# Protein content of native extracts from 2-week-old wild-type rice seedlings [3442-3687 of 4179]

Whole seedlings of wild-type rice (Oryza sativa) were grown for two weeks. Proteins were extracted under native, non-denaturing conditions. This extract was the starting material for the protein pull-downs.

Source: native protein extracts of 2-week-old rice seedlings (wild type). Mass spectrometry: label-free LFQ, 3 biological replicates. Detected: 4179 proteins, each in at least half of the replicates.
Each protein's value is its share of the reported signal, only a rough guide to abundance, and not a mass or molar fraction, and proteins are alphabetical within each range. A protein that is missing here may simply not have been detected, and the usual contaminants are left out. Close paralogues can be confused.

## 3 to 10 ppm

| gene name | protein name |
| --- | --- |
| ALDH1a | Cytosolic aldehyde dehydrogenase |
| ArsM3 | As(III) methyltransferase |
| AT4 | Acyl transferase 4 |
| B1142B04.25-1 | Os08g0495800 protein |
| B1144G04.39-1 | Os01g0679600 protein |
| BSL1 | Serine/threonine-protein phosphatase BSL1 homolog |
| CBT | Calmodulin-binding transcription activator CBT |
| CLA1 | 1-deoxy-D-xylulose-5-phosphate synthase 1, chloroplastic |
| CLPB3 | Chaperone protein ClpB3, mitochondrial |
| DPK3 | Os02g0174200 protein |
| DUT | Deoxyuridine 5'-triphosphate nucleotidohydrolase |
| EGY1 | Probable zinc metalloprotease EGY1, chloroplastic |
| eif-1a-OF2 | Eukaryotic translation initiation factor 1A |
| GLU2 | Endoglucanase 10 |
| GPA3 | Protein GLUTELIN PRECURSOR ACCUMULATION 3 |
| GSTU1 | Probable glutathione S-transferase GSTU1 |
| ISA3 | Isoamylase 3, chloroplastic |
| KIN13A | Kinesin-like protein KIN-13A |
| KSL10 | Ent-sandaracopimara-8(14),15-diene synthase, chloroplastic |
| LOC_Os03g06410 | EDR1, putative, expressed |
| LOC_Os03g08710 | Expressed protein |
| LOC_Os03g09840 | C2 domain-containing protein, putative, expressed |
| LOC_Os03g12450 | Nup133 nucleoporin family protein, expressed |
| LOC_Os03g18310 | 6-phosphofructo-2-kinase family protein, expressed |
| LOC_Os03g20860 | Expressed protein |
| LOC_Os03g46390 | Os03g0666500 protein |
| LOC_Os03g50010 | Chloroplast outer membrane translocon subunit, putative, expressed |
| LOC_Os10g06540 | Os10g0154000 protein |
| LOC_Os10g09990 | Glycosyltransferase |
| LOC_Os10g38340 | Glutathione S-transferase GSTU6, putative, expressed |
| LOC_Os10g38970 | Expressed protein |
| LOC_Os10g40570 | Flavin-containing monooxygenase |
| LOC_Os12g03190 | Homoserine dehydrogenase |
| LOC_Os12g17310 | Myosin heavy chain, putative, expressed |
| LOC_Os12g31800 | Os12g0502200 protein |
| LOG | Cytokinin riboside 5'-monophosphate phosphoribohydrolase LOG |
| MOR1 | Protein MOR1 |
| MPK12 | Mitogen-activated protein kinase 12 |
| ndhF | NAD(P)H-quinone oxidoreductase subunit 5, chloroplastic |
| ndhI | NAD(P)H-quinone oxidoreductase subunit I, chloroplastic |
| OJ1012B02.12 | Os03g0265300 protein |
| OJ1136_F08.109 | Os07g0483500 protein |
| OJ1349_D05.113 | Os08g0152300 protein |
| OJ1349_D05.117 | Os08g0152600 protein |
| OJ1590_E05.35-1 | Os08g0172200 protein |
| OJ1714_H10.153 | Os07g0162600 protein |
| OJA1212_C06.19 | Os02g0104800 protein |
| OPR5/OPR6 | Putative 12-oxophytodienoate reductase 5 |
| Os01g0104400 | Os01g0104400 protein |
| Os01g0106200 | Os01g0106200 protein |
| Os01g0207600 | Os01g0207600 protein |
| Os01g0219000 | Os01g0219000 protein |
| Os01g0263600 | Os01g0263600 protein |
| Os01g0296700 | Os01g0296700 protein |
| Os01g0514300 | HEAT repeat-containing protein-like |
| Os01g0534900 | Os01g0534900 protein |
| Os01g0558300 | Os01g0558300 protein |
| Os01g0558850 | Os01g0558850 protein |
| Os01g0575500 | Os01g0575500 protein |
| Os01g0581300 | Os01g0581300 protein |
| Os01g0605650 | Os01g0605650 protein |
| Os01g0652100 | Lustrin A-like |
| Os01g0676200 | Os01g0676200 protein |
| Os01g0698000 | Os01g0698000 protein |
| Os01g0708600 | Os01g0708600 protein |
| Os01g0723000 | Os01g0723000 protein |
| Os01g0757500 | Os01g0757500 protein |
| Os01g0777000 | Os01g0777000 protein |
| Os01g0781000 | Os01g0781000 protein |
| Os01g0818600 | Os01g0818600 protein |
| Os01g0856600 | Os01g0856600 protein |
| Os01g0891300 | Os01g0891300 protein |
| Os01g0921200 | Os01g0921200 protein |
| Os01g0924600 | Os01g0924600 protein |
| Os01g0928100 | Os01g0928100 protein |
| Os01g0965900 | Os01g0965900 protein |
| Os02g0101700 | Os02g0101700 protein |
| Os02g0106966 | Os02g0106966 protein |
| Os02g0107000 | Os02g0107000 protein |
| Os02g0116900 | Os02g0116900 protein |
| Os02g0119200 | Os02g0119200 protein |
| Os02g0164800 | Os02g0164800 protein |
| Os02g0196900 | Os02g0196900 protein |
| Os02g0202300 | Os02g0202300 protein |
| Os02g0217500 | Protein CLP1 homolog |
| Os02g0228300 | Os02g0228300 protein |
| Os02g0245100 | Os02g0245100 protein |
| Os02g0267000 | Os02g0267000 protein |
| Os02g0273000 | Uridine kinase |
| Os02g0307000 | Os02g0307000 protein |
| Os02g0495900 | Os02g0495900 protein |
| Os02g0539600 | Os02g0539600 protein |
| Os02g0606100 | Os02g0606100 protein |
| Os02g0610800 | Protein TAB2 homolog, chloroplastic |
| Os02g0613600 | Os02g0613600 protein |
| Os02g0661000 | Os02g0661000 protein |
| Os02g0690200 | Os02g0690200 protein |
| Os02g0733800 | Os02g0733800 protein |
| Os02g0783625 | Os02g0783625 protein |
| Os02g0793100 | Os02g0793100 protein |
| Os03g0104400 | Os03g0104400 protein |
| Os03g0126000 | Anthranilate phosphoribosyltransferase, chloroplast, putative, expressed |
| Os03g0126300 | Os03g0126300 protein |
| Os03g0137600 | Expressed protein |
| Os03g0154100 | FAD binding domain containing protein, expressed |
| Os03g0179900 | Probable lipoxygenase 6 |
| Os03g0232000 | Os03g0232000 protein |
| Os03g0252800 | Long chain base biosynthesis protein 1a |
| Os03g0254000 | NB-ARC domain containing protein, expressed |
| Os03g0290300 | Os03g0290300 protein |
| Os03g0305600 | Mitochondrial import inner membrane translocase subunit Tim17/Tim22/Tim23 family protein, putative, expressed |
| Os03g0345700 | Os03g0345700 protein |
| Os03g0646100 | Cell division protein ftsZ, putative, expressed |
| Os03g0711200 | Os03g0711200 protein |
| Os03g0724700 | Maf-like protein, expressed |
| Os03g0748000 | Os03g0748000 protein |
| Os03g0762300 | Peroxidase |
| Os03g0764450 | Os03g0764450 protein |
| Os03g0777600 | Hexosyltransferase |
| Os04g0165300 | OSJNBa0019G23.5 protein |
| Os04g0314100 | Os04g0314100 protein |
| Os04g0359100 | OSJNBa0018J19.11 protein |
| Os04g0370900 | Os04g0370900 protein |
| Os04g0380500 | OSJNBb0089B03.14 protein |
| Os04g0412000 | Os04g0412000 protein |
| Os04g0457500 | Os04g0457500 protein |
| Os04g0464500 | Os04g0464500 protein |
| Os04g0507500 | Os04g0507500 protein |
| Os04g0538166 | Os04g0538166 protein |
| Os04g0545600 | Os04g0545600 protein |
| Os04g0555400 | OSJNBb0012E24.3 protein |
| Os04g0608400 | Os04g0608400 protein |
| Os04g0611267 | Os04g0611267 protein |
| Os04g0645100 | OSJNBa0070O11.2 protein |
| Os04g0653100 | Os04g0653100 protein |
| Os04g0683100 | Os04g0683100 protein |
| Os05g0105050 | Os05g0105050 protein |
| Os05g0122800 | Os05g0122800 protein |
| Os05g0151300 | REF/SRPP-like protein Os05g0151300/LOC_Os05g05940 |
| Os05g0316200 | Os05g0316200 protein |
| Os05g0334400 | Os05g0334400 protein |
| Os05g0380300 | Os05g0380300 protein |
| Os05g0390100 | Os05g0390100 protein |
| Os05g0443300 | Os05g0443300 protein |
| Os05g0462400 | Os05g0462400 protein |
| Os05g0463500 | Os05g0463500 protein |
| Os05g0519800 | Os05g0519800 protein |
| Os06g0105900 | Os06g0105900 protein |
| Os06g0106000 | Site-determining protein |
| Os06g0112100 | Os06g0112100 protein |
| Os06g0128200 | LIMR family protein Os06g0128200 |
| Os06g0150400 | Os06g0150400 protein |
| Os06g0152300 | Ubiquinone biosynthesis O-methyltransferase, mitochondrial |
| Os06g0163200 | Os06g0163200 protein |
| Os06g0168600 | Ribonucleoside-diphosphate reductase |
| Os06g0224200 | Glutaredoxin-related-like protein |
| Os06g0608300 | Os06g0608300 protein |
| Os06g0664100 | Os06g0664100 protein |
| Os06g0677500 | Os06g0677500 protein |
| Os06g0713100 | Os06g0713100 protein |
| Os07g0111700 | Os07g0111700 protein |
| Os07g0127500 | Os07g0127500 protein |
| Os07g0206800 | Os07g0206800 protein |
| Os07g0489800 | 2Fe-2S iron-sulfur cluster protein-like |
| Os07g0545300/Os12g0438000 | Probable histone H2A.1 |
| Os07g0563800 | Os07g0563800 protein |
| Os07g0564750 | Os07g0564750 protein |
| Os07g0608300 | Os07g0608300 protein |
| Os07g0632800 | Os07g0632800 protein |
| Os07g0639900 | Os07g0639900 protein |
| Os08g0111200 | Non-lysosomal glucosylceramidase |
| Os08g0112300 | Os08g0112300 protein |
| Os08g0224200 | Os08g0224200 protein |
| Os08g0230200 | Os08g0230200 protein |
| Os08g0390200 | Os08g0390200 protein |
| Os08g0433100 | GDT1-like protein 5 |
| Os08g0547100 | Probable 6-phosphogluconolactonase 3, chloroplastic |
| Os08g0567200 | Os08g0567200 protein |
| Os09g0135400 | Os09g0135400 protein |
| Os09g0284200 | Serine/threonine-protein phosphatase |
| Os09g0321900 | Os09g0321900 protein |
| Os09g0326800 | Os09g0326800 protein |
| Os09g0346700 | Os09g0346700 protein |
| Os09g0351700 | Os09g0351700 protein |
| Os09g0363700 | Os09g0363700 protein |
| Os09g0422000 | Os09g0422000 protein |
| Os09g0471900 | Os09g0471900 protein |
| Os09g0491676 | Os09g0491676 protein |
| Os09g0491788 | Os09g0491788 protein |
| Os09g0497400 | Os09g0497400 protein |
| Os09g0505800 | Uridine kinase |
| Os09g0514900 | Os09g0514900 protein |
| Os10g0365200 | Glutathione S-transferase, N-terminal domain containing protein, expressed |
| Os10g0415800 | Acylamino-acid-releasing enzyme 2 |
| Os10g0439600 | Os10g0439600 protein |
| Os10g0497800 | Os10g0497800 protein |
| Os10g0529700 | Glutathione S-transferase GSTU6, putative, expressed |
| Os10g0539200 | Os10g0539200 protein |
| Os10g0556600 | Os10g0556600 protein |
| Os10g0556700 | Os10g0556700 protein |
| Os10g0568900 | Os10g0568900 protein |
| Os11g0138900 | HSR203J, putative, expressed |
| Os11g0145400 | Os11g0145400 protein |
| Os11g0147000 | AMP-binding enzyme family protein, expressed |
| Os11g0191400 | Probable NAD kinase 2, chloroplastic |
| Os11g0248200 | Os11g0248200 protein |
| Os11g0256000 | Os11g0256000 protein |
| Os11g0284900 | Glutathione peroxidase |
| Os11g0311300 | Os11g0311300 protein |
| Os11g0472000 | Zinc finger CCCH domain-containing protein 63 |
| Os11g0562100 | Terpene cyclase/mutase family member |
| Os11g0573000 | Os11g0573000 protein |
| Os11g0700900 | Os11g0700900 protein |
| Os12g0210200 | Glutathione S-transferase, putative, expressed |
| Os12g0278800 | Zinc finger CCCH domain-containing protein 65 |
| Os12g0283800 | Os12g0283800 protein |
| Os12g0507300 | Os12g0507300 protein |
| Os12g0596800 | Os12g0596800 protein |
| OSJNBa0014O06.3 | Os03g0206700 protein |
| OSJNBa0060A14.17 | Pectinesterase |
| OSJNBa0073G17.1 | Os02g0294600 protein |
| OSJNBa0075A22.21 | Antitermination NusB domain-containing protein, putative, expressed |
| OSJNBb0021G19.14 | Leucine Rich Repeat family protein, expressed |
| OSJNBb0024N19.9 | Nitrate transporter, putative |
| OSJNBb0027B08.31 | Hydrolase, alpha/beta fold family protein, expressed |
| OSJNBb0060I05.2 | Os10g0536000 protein |
| OSJNBb0070O09.18 | GDSL-like Lipase/Acylhydrolase family protein, expressed |
| OSJNBb0081B07.10 | Os03g0823700 protein |
| OSJNBb0081B07.13 | Bowman-Birk serine protease inhibitor family protein, expressed |
| OSK1 | Serine/threonine protein kinase OSK1 |
| P0040H10.36-1 | DNA-binding protein-like |
| P0417E03.30-1 | Os06g0308300 protein |
| P0450E05.3-1 | Os09g0512900 protein |
| P0492E07.122 | Mitochondrial inner membrane translocating protein-like protein |
| P0618H09.15 | Os07g0674700 protein |
| PAB1 | Proteasome subunit alpha type-2 |
| prx4 | Peroxidase |
| PRX74 | Peroxidase 1 |
| Rice2 | Cytochrome P450 |
| SAPK7 | Serine/threonine-protein kinase SAPK7 |
| SDH4 | Succinate dehydrogenase subunit 4, mitochondrial |
| SPS5 | Probable sucrose-phosphate synthase 5 |
| SWEET1A | Bidirectional sugar transporter SWEET1a |
| TATC | Sec-independent protein translocase protein TATC, chloroplastic |
| TIF3K1 | Eukaryotic translation initiation factor 3 subunit K |
| TUBB7 | Tubulin beta-7 chain |